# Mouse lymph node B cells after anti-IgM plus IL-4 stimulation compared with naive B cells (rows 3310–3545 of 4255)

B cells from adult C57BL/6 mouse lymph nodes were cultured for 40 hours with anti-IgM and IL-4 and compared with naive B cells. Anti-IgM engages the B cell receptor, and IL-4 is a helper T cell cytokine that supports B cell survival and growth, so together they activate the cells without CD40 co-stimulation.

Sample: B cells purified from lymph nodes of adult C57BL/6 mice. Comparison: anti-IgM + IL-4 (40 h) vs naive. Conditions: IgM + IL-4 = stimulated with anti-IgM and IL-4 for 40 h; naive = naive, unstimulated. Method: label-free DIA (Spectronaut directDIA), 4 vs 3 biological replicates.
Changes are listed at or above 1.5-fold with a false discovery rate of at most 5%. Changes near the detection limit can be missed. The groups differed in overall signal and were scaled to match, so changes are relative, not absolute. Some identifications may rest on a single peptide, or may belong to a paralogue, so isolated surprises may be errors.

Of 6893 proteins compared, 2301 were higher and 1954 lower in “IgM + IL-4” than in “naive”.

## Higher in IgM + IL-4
Mrpl1	1.9x, 4/4 agree, q=0.0001
Ltn1	1.9x, 4/4 agree, q=3e-06
Utp25	1.9x, 4/4 agree, q=1e-05
Pfkl	1.9x, 4/4 agree, q=0.002
Tmc6	1.9x, 4/4 agree, q=0.005
Mars2	1.9x, 4/4 agree, q=0.004
Dis3l2	1.9x, 4/4 agree, q=1e-05
Tle1	1.9x, 4/4 agree, q=3e-05
Mtatp8	1.9x, 4/4 agree, q=0.004
Inpp5b	1.9x, 4/4 agree, q=0.0002
Cdc37	1.9x, 4/4 agree, q=7e-06
Dap3	1.9x, 4/4 agree, q=2e-05
Mrps14	1.9x, 4/4 agree, q=0.0002
Wdr43	1.9x, 4/4 agree, q=3e-05
Mrpl39	1.9x, 4/4 agree, q=1e-05
Psmg3	1.9x, 4/4 agree, q=7e-05
Adat2	1.9x, 4/4 agree, q=0.006
Polr2j	1.9x, 4/4 agree, q=0.04
Mrpl21	1.9x, 4/4 agree, q=1e-05
Tango6	1.9x, 4/4 agree, q=0.008
Guf1	1.9x, 4/4 agree, q=0.0008
Top3b	1.9x, 4/4 agree, q=5e-05
Bysl	1.9x, 4/4 agree, q=0.0001
Dnaaf10	1.9x, 4/4 agree, q=6e-05
Raf1	1.9x, 4/4 agree, q=9e-05
Chordc1	1.9x, 4/4 agree, q=5e-05
Eif1	1.9x, 4/4 agree, q=0.0005
Hspbp1	1.9x, 4/4 agree, q=8e-05
Map7d1	1.9x, 4/4 agree, q=0.0001
Hectd1	1.9x, 4/4 agree, q=9e-07
Rpl11	1.9x, 4/4 agree, q=0.0002
Haus5	1.9x, 4/4 agree, q=0.0001
Uap1	1.9x, 4/4 agree, q=0.004
Dtd2	1.9x, 4/4 agree, q=0.03
Hikeshi	1.9x, 4/4 agree, q=0.001
Rmdn3	1.9x, 4/4 agree, q=0.0003
Tcp1	1.9x, 4/4 agree, q=1e-06
Ssr1	1.9x, 4/4 agree, q=0.0002
Med15	1.9x, 4/4 agree, q=0.002
Gbp7	1.9x, 4/4 agree, q=0.008
Fmr1	1.9x, 4/4 agree, q=4e-05
Mrps28	1.9x, 4/4 agree, q=0.0003
Tatdn2	1.9x, 4/4 agree, q=0.005
Wdr12	1.9x, 4/4 agree, q=3e-05
Abce1	1.9x, 4/4 agree, q=3e-06
Gosr1	1.9x, 4/4 agree, q=0.005
Eif4b	1.9x, 4/4 agree, q=7e-05
Ddx19a	1.9x, 4/4 agree, q=2e-06
Rpl37a	1.9x, 4/4 agree, q=2e-05
Ccdc25	1.9x, 4/4 agree, q=2e-05
Cab39	1.9x, 4/4 agree, q=0.0001
Eef1a2	1.9x, 4/4 agree, q=3e-06
Adnp2	1.9x, 4/4 agree, q=0.001
Nme2	1.9x, 4/4 agree, q=5e-06
Stat4	1.9x, 4/4 agree, q=0.03
Ntmt1	1.9x, 4/4 agree, q=6e-05
Gramd1a	1.9x, 4/4 agree, q=0.02
Pole3	1.9x, 4/4 agree, q=3e-05
Nup58	1.9x, 4/4 agree, q=1e-05
Rnf123	1.9x, 4/4 agree, q=0.0004
Naa35	1.9x, 4/4 agree, q=0.0002
Polr3d	1.9x, 4/4 agree, q=0.0004
Rnf34	1.9x, 4/4 agree, q=0.008
Mrps11	1.9x, 4/4 agree, q=7e-05
Mbtd1	1.9x, 4/4 agree, q=0.01
P4hb	1.9x, 4/4 agree, q=3e-06
Usp8	1.9x, 4/4 agree, q=0.0007
Pnpla6	1.9x, 4/4 agree, q=0.002
Ashwin (Q922M7)	1.8x, 4/4 agree, q=0.009
Ubxn1	1.8x, 4/4 agree, q=2e-05
Mrps17	1.8x, 4/4 agree, q=6e-05
Csnk2b	1.8x, 4/4 agree, q=0.0003
Nup98	1.8x, 4/4 agree, q=1e-06
Zbed5	1.8x, 4/4 agree, q=3e-05
Elob	1.8x, 4/4 agree, q=0.0002
Hsp90aa1	1.8x, 4/4 agree, q=1e-05
Dnajc19	1.8x, 4/4 agree, q=0.0006
Cryz	1.8x, 4/4 agree, q=0.0008
Tigar	1.8x, 4/4 agree, q=0.01
Atp11b	1.8x, 4/4 agree, q=0.01
Pbdc1	1.8x, 4/4 agree, q=2e-06
Eif1ax	1.8x, 4/4 agree, q=0.001
Pin1	1.8x, 4/4 agree, q=5e-05
Utp15	1.8x, 4/4 agree, q=4e-06
Eif4h	1.8x, 4/4 agree, q=0.0006
Skic2	1.8x, 4/4 agree, q=8e-05
Csnk1g1	1.8x, 4/4 agree, q=0.004
Tent4b	1.8x, 4/4 agree, q=4e-05
Tmf1	1.8x, 4/4 agree, q=0.0002
Ubl3	1.8x, 4/4 agree, q=0.01
Kars1	1.8x, 4/4 agree, q=6e-06
Rpl22	1.8x, 4/4 agree, q=2e-05
Nup188	1.8x, 4/4 agree, q=4e-05
Las1l	1.8x, 4/4 agree, q=2e-05
Nfatc1	1.8x, 4/4 agree, q=1e-05
Cct2	1.8x, 4/4 agree, q=9e-05
Cand2	1.8x, 4/4 agree, q=5e-05
Prkd3	1.8x, 4/4 agree, q=0.0004
Nln	1.8x, 4/4 agree, q=0.0004
Nudcd1	1.8x, 4/4 agree, q=4e-06
Suz12	1.8x, 4/4 agree, q=2e-05
Dph1	1.8x, 4/4 agree, q=0.006
Mrps27	1.8x, 4/4 agree, q=0.0002
Ubxn2b	1.8x, 4/4 agree, q=0.008
Cyb5b	1.8x, 4/4 agree, q=0.0004
Mrpl9	1.8x, 4/4 agree, q=0.008
Eif1a	1.8x, 4/4 agree, q=0.0002
Mydgf	1.8x, 4/4 agree, q=1e-05
Rars1	1.8x, 4/4 agree, q=3e-06
Drg1	1.8x, 4/4 agree, q=2e-05
Atad2	1.8x, 4/4 agree, q=0.0002
Itpkc	1.8x, 4/4 agree, q=0.03
Sec63	1.8x, 4/4 agree, q=5e-05
Gpi	1.8x, 4/4 agree, q=0.0008
Wdr3	1.8x, 4/4 agree, q=5e-05
Pno1	1.8x, 4/4 agree, q=8e-06
Atp2a2	1.8x, 4/4 agree, q=2e-05
Cers2	1.8x, 4/4 agree, q=0.0002

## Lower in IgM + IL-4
Tubgcp3	1.8x, 4/4 agree, q=2e-05
Taf1	1.8x, 4/4 agree, q=0.0002
Ptpn7	1.8x, 4/4 agree, q=0.0001
Ndufa11	1.8x, 4/4 agree, q=0.0002
Suds3	1.8x, 4/4 agree, q=0.0002
Akr1a1	1.8x, 4/4 agree, q=1e-05
Capg	1.8x, 4/4 agree, q=2e-05
Trappc11	1.8x, 4/4 agree, q=2e-05
Map4k1	1.8x, 4/4 agree, q=2e-05
Pdcd6	1.8x, 4/4 agree, q=1e-05
Vps18	1.8x, 4/4 agree, q=1e-05
Sarnp	1.8x, 4/4 agree, q=2e-05
Camk2d	1.8x, 4/4 agree, q=7e-06
Wdr7	1.8x, 4/4 agree, q=0.0001
Aspscr1	1.8x, 4/4 agree, q=3e-05
Atp5mj	1.8x, 4/4 agree, q=0.02
Mccc2	1.8x, 4/4 agree, q=0.002
Phf3	1.8x, 4/4 agree, q=2e-05
Exosc3	1.8x, 4/4 agree, q=1e-05
Mlxip	1.8x, 4/4 agree, q=0.002
Ig kappa chain V-III region PC 3741/TEPC 111 (P01660)	1.8x, 4/4 agree, q=0.01
Pcbp3	1.8x, 4/4 agree, q=0.003
Bud23	1.8x, 4/4 agree, q=0.0001
Pxk	1.8x, 4/4 agree, q=9e-06
Ndufs5	1.8x, 4/4 agree, q=0.0003
Ercc1	1.8x, 4/4 agree, q=0.0002
Becn1	1.8x, 4/4 agree, q=0.003
Atg2a	1.8x, 4/4 agree, q=9e-05
Rela	1.8x, 4/4 agree, q=7e-06
Grhpr	1.8x, 4/4 agree, q=0.002
Uqcrh	1.8x, 4/4 agree, q=0.0003
Gbe1	1.8x, 4/4 agree, q=0.002
Znf706	1.8x, 4/4 agree, q=0.0001
Casp8	1.8x, 4/4 agree, q=4e-05
Cisd3	1.8x, 4/4 agree, q=0.0001
Wdr5	1.8x, 4/4 agree, q=5e-06
Tab2	1.8x, 4/4 agree, q=0.01
Tsn	1.8x, 4/4 agree, q=8e-06
Ap1b1	1.8x, 4/4 agree, q=7e-07
Vav1	1.8x, 4/4 agree, q=1e-05
Ap1g1	1.8x, 4/4 agree, q=3e-05
Opa3	1.8x, 4/4 agree, q=0.003
Rfx1	1.8x, 4/4 agree, q=0.0006
D3Ertd751e	1.8x, 4/4 agree, q=0.02
Recql	1.8x, 4/4 agree, q=0.002
Mocs1	1.8x, 4/4 agree, q=0.006
Fem1aa	1.8x, 4/4 agree, q=0.05
Picalm	1.8x, 4/4 agree, q=6e-05
Ttc7a	1.8x, 4/4 agree, q=7e-05
Sf3b6	1.8x, 4/4 agree, q=2e-05
Ipo13	1.8x, 4/4 agree, q=0.002
Elf2	1.8x, 4/4 agree, q=0.0001
Ap3m1	1.8x, 4/4 agree, q=7e-05
Bet1	1.8x, 4/4 agree, q=0.002
Aldh6a1	1.8x, 4/4 agree, q=0.0003
Iqgap3	1.8x, 4/4 agree, q=0.0003
Hcfc2	1.8x, 4/4 agree, q=7e-05
Pkn1	1.8x, 4/4 agree, q=8e-06
Dctn2	1.8x, 4/4 agree, q=5e-06
Zcrb1	1.8x, 4/4 agree, q=0.02
Leng8	1.8x, 4/4 agree, q=3e-05
Ptpre	1.7x, 4/4 agree, q=0.01
Adck1	1.7x, 4/4 agree, q=0.002
Aldh3b1	1.7x, 4/4 agree, q=0.002
Stard3nl	1.7x, 4/4 agree, q=0.002
Kmt5b	1.7x, 4/4 agree, q=0.003
Brd3	1.7x, 4/4 agree, q=0.0006
Stag2	1.7x, 4/4 agree, q=3e-05
Srsf10	1.7x, 4/4 agree, q=0.0003
Dcun1d1	1.7x, 4/4 agree, q=4e-05
Plpp6	1.7x, 4/4 agree, q=0.02
Mcat	1.7x, 4/4 agree, q=0.03
UPF0235 protein C15orf40 homolog (Q9CRC3)	1.7x, 4/4 agree, q=0.002
Strn3	1.7x, 4/4 agree, q=9e-05
Qki	1.7x, 4/4 agree, q=6e-05
Prpsap1	1.7x, 4/4 agree, q=0.0002
Arf6	1.7x, 4/4 agree, q=7e-06
Nit1	1.7x, 4/4 agree, q=6e-05
Pptc7	1.7x, 4/4 agree, q=0.0002
Dpp3	1.7x, 4/4 agree, q=2e-05
Acsl1	1.7x, 4/4 agree, q=0.0001
Acadm	1.7x, 4/4 agree, q=3e-06
Trnau1ap	1.7x, 4/4 agree, q=0.002
Polb	1.7x, 4/4 agree, q=0.0004
Sh3glb2	1.7x, 4/4 agree, q=0.0002
Uimc1	1.7x, 4/4 agree, q=0.0004
Vps36	1.7x, 4/4 agree, q=7e-06
Sec22b	1.7x, 4/4 agree, q=3e-05
Trappc6b	1.7x, 4/4 agree, q=0.0002
Wdr82	1.7x, 4/4 agree, q=5e-05
Cmc4	1.7x, 4/4 agree, q=0.005
Hps1	1.7x, 4/4 agree, q=9e-05
Prkcd	1.7x, 4/4 agree, q=2e-05
Adpgk	1.7x, 4/4 agree, q=6e-05
Ak3	1.7x, 4/4 agree, q=0.0002
Cdk5	1.7x, 4/4 agree, q=0.0002
Arhgap24	1.7x, 4/4 agree, q=0.002
Trappc2	1.7x, 4/4 agree, q=0.001
Inpp5d	1.7x, 4/4 agree, q=4e-06
Fam133b	1.7x, 4/4 agree, q=0.01
Ms4a1	1.7x, 4/4 agree, q=0.0007
Gtf3c4	1.7x, 4/4 agree, q=0.0004
Ubr1	1.7x, 4/4 agree, q=0.0002
Dhx40	1.7x, 4/4 agree, q=0.009
Hip1r	1.7x, 4/4 agree, q=2e-06
Letmd1	1.7x, 4/4 agree, q=0.0008
Hhex	1.7x, 4/4 agree, q=0.03
Myl12b	1.7x, 4/4 agree, q=2e-05
Glmp	1.7x, 4/4 agree, q=0.002
Rps6ka3	1.7x, 4/4 agree, q=7e-06
Pdlim5	1.7x, 4/4 agree, q=1e-05
Cybb	1.7x, 4/4 agree, q=1e-05
Slc4a1ap	1.7x, 4/4 agree, q=0.0002
Wipi2	1.7x, 4/4 agree, q=0.002
Klc4	1.7x, 4/4 agree, q=6e-05
Washc1	1.7x, 4/4 agree, q=5e-05
Gramd2b	1.7x, 4/4 agree, q=0.007
Tpd52	1.7x, 4/4 agree, q=0.0005